**Peptidyl-prolyl cis-trans isomerase pin1 (pin1), Schizosaccharomyces pombe [O74448]**

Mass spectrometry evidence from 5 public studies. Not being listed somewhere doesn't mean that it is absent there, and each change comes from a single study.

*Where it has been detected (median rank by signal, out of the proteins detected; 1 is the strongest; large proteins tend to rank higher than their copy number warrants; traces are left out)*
* cultured cells [rank 1700 of 3000 (2 studies, 1100 to 2300)]

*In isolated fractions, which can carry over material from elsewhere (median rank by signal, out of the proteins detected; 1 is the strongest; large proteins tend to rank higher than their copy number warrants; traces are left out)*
* cultured cells, culture medium [rank 630 of 2800 (1 study)]

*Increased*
* thiamine (3 h, slp1 repression) vs no thiamine (3 h) — fission yeast p41-nmt1:slp1 cells grown in EMM — 1.8-fold (n=4)
* thiamine (4 h, slp1 repression) vs 0 h — fission yeast p41-nmt1:slp1 cells grown in EMM — 1.9-fold (n=4)
* thiamine (5 h, slp1 repression) vs 0 h — fission yeast p41-nmt1:slp1 cells grown in EMM — 2-fold (n=4)
* thiamine (6 h, slp1 repression) vs 0 h — fission yeast p41-nmt1:slp1 cells grown in EMM — 1.7-fold (n=4)
* phosphate-free medium for 4 h vs before starvation — Schizosaccharomyces pombe whole-cell lysates — 1.4-fold
* phosphate-free medium for 8 h vs before starvation — Schizosaccharomyces pombe whole-cell lysates — 1.9-fold
* phosphate-free medium for 12 h vs before starvation — Schizosaccharomyces pombe whole-cell lysates — 2.1-fold
* phosphate-free medium for 24 h vs before starvation — Schizosaccharomyces pombe whole-cell lysates — 2.5-fold